# Pseudomonas aeruginosa PA0946, DUF2066 domain-containing protein [Q9I512]

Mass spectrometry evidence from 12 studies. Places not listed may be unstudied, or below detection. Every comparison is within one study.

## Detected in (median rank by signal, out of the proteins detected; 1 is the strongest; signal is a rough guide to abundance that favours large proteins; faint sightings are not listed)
  cultured cells: no. 860 of 2800 (9 studies, middle half 710 to 1100)
  intracellular in epithelial cells (Pseudomonas aeruginosa with Homo sapiens): no. 1600 of 4200 (1 study)
  cultured cells (Pseudomonas aeruginosa with Pseudomonas phage phiKZ): no. 1500 of 3300 (1 study)
  cultured cells (Pseudomonas aeruginosa with Pseudomonas phage WCHPA-P1): no. 1800 of 3400 (1 study)

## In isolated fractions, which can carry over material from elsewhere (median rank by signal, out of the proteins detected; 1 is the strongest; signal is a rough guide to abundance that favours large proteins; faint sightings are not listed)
  cultured cells, extracellular vesicles: no. 180 of 1500 (2 studies, 170 to 190)

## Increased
  carbenicillin (4 h) vs untreated 4 h control — Pseudomonas aeruginosa clinical isolate LESB58 grown in cation-adjusted Mueller-Hinton broth — 1.6× (n=4)